Developmental pluripotency-associated protein 2 (Dppa2), Mus musculus [Q9CWH0]

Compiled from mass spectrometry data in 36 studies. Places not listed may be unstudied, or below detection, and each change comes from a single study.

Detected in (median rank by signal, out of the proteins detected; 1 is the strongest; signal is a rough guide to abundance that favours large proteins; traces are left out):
  CGR8 cells | #700 of 6000 (1 study)
  blastocyst | #1300 of 4200 (3 studies, 530 to 2100)
  pluripotent stem cells | #2300 of 7000 (1 study)
  embryonic stem cells | #2200 of 4900 (22 studies, middle half 2000 to 2500)
  hepatoma cells | #4200 of 8600 (1 study)
  gastruloids | #3300 of 5000 (1 study)
  ML-1 cells | #4100 of 7000 (1 study)
  E0771 cells | #3900 of 6000 (1 study)

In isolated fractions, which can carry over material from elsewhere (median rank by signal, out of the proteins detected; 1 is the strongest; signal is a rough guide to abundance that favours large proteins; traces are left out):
  embryonic stem cells, mitotic chromosomes | #280 of 3100 (1 study)
  pluripotent stem cells, chromatin | #460 of 5600 (1 study)
  embryonic stem cells, nucleus | #580 of 6700 (1 study)
  embryonic stem cells, chromatin | #460 of 3200 (5 studies, 230 to 1400)
  early differentiated embryonic stem cells, chromatin | #1200 of 4200 (1 study)

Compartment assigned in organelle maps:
  nuclear chromatin | E14TG2a cells
  chromatin | E14TG2a cells

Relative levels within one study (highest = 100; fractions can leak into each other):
  blastocyst 100, morula 89, 8-cell embryo 68, 4-cell embryo 34, down to late 2-cell embryo 16

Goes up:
  mouse oocytes and preimplantation embryos | 8-cell embryo vs 4-cell embryo | 2-fold (n=3)
  blastocysts from C57BL/6J female x PWK/PhJ male mice, cultured in vitro from 8-cell embryos vs full-grown oocytes of C57BL/6J female mice | blastocyst vs full-grown oocyte | quantified only in Blastocyst (n=2)
  mouse embryonic stem cells (E14TG2a) differentiated towards epiblast-like cells | 24 h of epiblast-like cell induction vs untreated | 1.7-fold (n=4)
  mouse oocytes and preimplantation embryos | late 2-cell embryo vs late 1-cell embryo | quantified only in late 2-cell (n=3)
  mouse MH22a hepatoma cells | tirapazamine-resistant subline (kept in 5 µM tirapazamine) vs parental line | 2.3-fold (n=3)

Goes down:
  mouse E14Tg2a embryonic stem cells | serum/LIF steady state vs 2iL ground state | 1.9-fold (n=3)
  mouse embryonic stem cell-derived gastruloids | 72 h vs 0 h | 1.8-fold (n=3)
  mouse embryonic stem cell-derived gastruloids | 96 h vs 0 h | 3.1-fold (n=3)
  mouse embryonic stem cell-derived gastruloids | 120 h vs 0 h | 2.2-fold (n=3)

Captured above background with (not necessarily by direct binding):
  mitotic lysate pellet of metaphase-arrested mouse E14Tg2a embryonic stem cells | flow-sorted mitotic chromosomes vs mitotic lysate pellet | 9.2-fold (n=3)
  anti-FLAG pull-downs from DKO_0 mouse embryonic stem cells lacking Dnmt3a/3b after Dnmt1 knockdown reversal | Uhrf1-FLAG pull-down vs untagged control | quantified only in Uhrf1-FLAG (n=3)
  anti-KLF5 and control IgG immunoprecipitations from mouse trophoblast stem cells | KLF5 antibody pull-down vs IgG control | quantified only in TSC KLF5 (n=3)

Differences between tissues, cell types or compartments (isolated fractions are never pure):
  FACS-sorted cells from mouse embryonic stem cell-derived gastruloids | BFP-positive vs reporter-negative cells | quantified only in BFP-positive (n=3)